## Ndfip2 (NEDD4 family-interacting protein 2), Mus musculus

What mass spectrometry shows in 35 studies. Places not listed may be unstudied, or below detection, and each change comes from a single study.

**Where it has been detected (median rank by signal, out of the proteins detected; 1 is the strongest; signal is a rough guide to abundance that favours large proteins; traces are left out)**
- late 1-cell embryo	rank 1300 of 5200 (2 studies, 880 to 1700)
- MII oocytes	rank 1300 of 5200 (2 studies, 810 to 1900)
- late 2-cell embryo	rank 1600 of 5200 (2 studies, 1100 to 2200)
- small intestine epithelium	rank 2100 of 4900 (1 study)
- Hepa 1-6 cells	rank 2300 of 6100 (2 studies, 990 to 3700)
- cytotoxic T cells	rank 3400 of 6000 (1 study)
- primary neurons	rank 4300 of 9200 (1 study)
- cortex	rank 3800 of 6700 (1 study)
- intestinal epithelial cells	rank 4000 of 7300 (1 study)
- hippocampus	rank 4300 of 6800 (1 study)
- embryonic fibroblasts	rank 4700 of 7600 (2 studies, 3600 to 5700)
- cortical neurons	rank 5100 of 8600 (1 study)
- NIH-3T3 cells	rank 4600 of 6800 (1 study)
- colon epithelial cells	rank 4700 of 6800 (1 study)
- brain	rank 5300 of 8300 (1 study)

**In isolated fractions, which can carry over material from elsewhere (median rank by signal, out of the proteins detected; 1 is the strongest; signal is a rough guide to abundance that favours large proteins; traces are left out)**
- RAW264.7 cells, phagosomes	rank 96 of 2800 (1 study)
- B16-F1 cells, extracellular vesicles	rank 190 of 1500 (1 study)
- B16-F1R2 cells, extracellular vesicles	rank 240 of 1500 (1 study)
- B16-F10 cells, extracellular vesicles	rank 370 of 1500 (1 study)
- cerebral cortex, synaptosomes	rank 1700 of 8100 (1 study)
- hippocampus, synaptosomes	rank 2100 of 8100 (1 study)
- cerebral cortex, cytosol	rank 2400 of 8200 (1 study)

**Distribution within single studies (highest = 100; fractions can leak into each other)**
- late 1-cell embryo 100, MII oocytes 95, late 2-cell embryo 67, 4-cell embryo 53, down to blastocyst 9
- fractions of 4T1 cells: small extracellular vesicles 100, motile vesicles 68, blebbisomes 61, 2800 g pellet 21, down to large extracellular vesicles 20

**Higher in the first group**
- primary B cells from mouse lymph nodes; activated vs naive: quantified only in Activated control (n=3)
- splenic CD23+ B cells from mice, purified and stimulated in vitro; TLR9 ligand added vs none, in wild-type B cells stimulated with anti-IgM and anti-CD40: 1.3-fold (n=4)
- membrane fraction of bone marrow cells from INR leukemic mice cultured ex vivo; methyl beta-cyclodextrin (24 h) vs vehicle: 1.7-fold (n=3)
- membrane fraction of bone marrow cells from INR leukemic mice co-cultured with bone marrow endothelial cells; Compound 27 Elovl1 inhibitor (7 days) vs vehicle: 1.7-fold (n=3)
- primary CD4+ T cells from mice transduced with an empty vector; CD3/CD28 activation for 48 h vs non-stimulated, empty vector: quantified only in Control 48 h (n=4)
- EpCAM+ colonic epithelial cells sorted from distal colon of C57BL/6 mice; CRM12 C. rodentium-attached cells (6 dpi) vs uninfected: 1.6-fold (n=3)
- EpCAM+ colonic epithelial cells sorted from distal colon of C57BL/6 mice; C. rodentium-attached vs non-attached cells, CRM12 infection at 6 dpi: 1.5-fold (n=3)
- mouse embryonic fibroblasts and early iPSC colonies during reprogramming with Yamanaka factors; CYLD-deficient vs wild-type, day 4 of reprogramming: 1.6-fold (n=3)
- mouse Hepa1-6 hepatoma cells; 6-AN/Cys@ZIF-8 (24 h) vs untreated: 1.7-fold (n=4)
- immortalized adult-derived mouse microglial (IMG) cells; LPS (24 h) vs untreated, in wild type cells: 1.8-fold (n=3)
- cultured primary mouse mast cells; IL-4 vs untreated: 3.3-fold (n=4)
- cultured primary mouse mast cells; IgE and IL-4 vs untreated: 3.9-fold (n=4)
- cultured primary mouse mast cells; IL-4 and IL-33 vs untreated: 5.5-fold (n=4)
- cultured primary mouse mast cells; IgE, IL-4 and IL-33 vs untreated: 5.8-fold (n=4)
- mouse embryonic fibroblast (MEF) cells; osmotic stress (sucrose 450 mosm/L, 24 h) vs control medium, both mock transfected: quantified only in mock osmotic (n=5)
- mouse embryonic fibroblast (MEF) cells; osmotic stress (sucrose 450 mosm/L, 24 h) vs control medium, both Bpgm knockdown: quantified only in siBPGM osmotic (n=5)
- MutuDC dendritic cell line from mouse; bafilomycin A1 vs mock: quantified only in BafA1 (n=3)
- splenic B cells from adult C57BL/6J mice; fluvastatin pre-treatment vs none, both LPS + IL-4 in normal medium: 2.7-fold (n=4)

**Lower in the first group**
- mouse oocytes and preimplantation embryos; 8-cell embryo vs 4-cell embryo: 2.1-fold (n=3)
- in vitro activated cytotoxic T lymphocytes from mouse, maintained in IL-2; cycloheximide vs none, during 4.5 h anti-CD3 restimulation, Usp30 knockout: 23-fold (n=4)
- mouse oocytes and preimplantation embryos; morula vs 8-cell embryo: 1.9-fold (n=3)
- murine T cells; IRE1 knockout vs wild type: 2.2-fold (n=3)

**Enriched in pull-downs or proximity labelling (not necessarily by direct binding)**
- anti-HA pull-downs from immortalized mouse embryonic fibroblasts; LysoTag lysosome IP vs mock IP, wild-type VPS35: 9.9-fold (n=6)
- anti-HA pull-downs from immortalized mouse embryonic fibroblasts; LysoTag lysosome IP vs mock IP, VPS35 D620N: 9.6-fold (n=6)
- anti-HA pull-downs from homozygous VPS35 D620N knock-in mouse embryonic fibroblasts; LysoTag lysosome IP vs mock IP: 5.9-fold (n=6)
- biotinylated proteins captured from hippocampal CA1 pyramidal neurons of mice; PSD95 intrabody-TurboID vs control TurboID, AppNL-G-F mice, 6 months: 2.5-fold (n=4)
- anti-GFP pull-downs from mouse mCCD cortical collecting duct cells; Nedd4-2-GFP pull-down vs GFP alone, both treated with MG132 and chloroquine for 4 h: quantified only in Nedd4-2-GFP (n=3)
- streptavidin pull-downs of TurboID-biotinylated proteins from mouse N2a neuroblastoma cells stably expressing TurboID, labelled with 50 µM biotin for 30 min; BIN1 isoform 1-TurboID vs cytosolic TurboID proximity labeling: 2.4-fold (n=3)
- anti-FLAG pull-downs from conditionally immortalized mouse podocytes (hsMPs) expressing 3XFLAG-tagged protein; 3XFLAG-YAP pull-down vs 3XFLAG-Ruby pull-down: quantified only in YAP bait (n=5)

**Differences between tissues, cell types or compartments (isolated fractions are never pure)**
- extracellular vesicles from mouse 4T1 breast cancer cells; MoVes vs large EVs: 2.9-fold higher (n=3)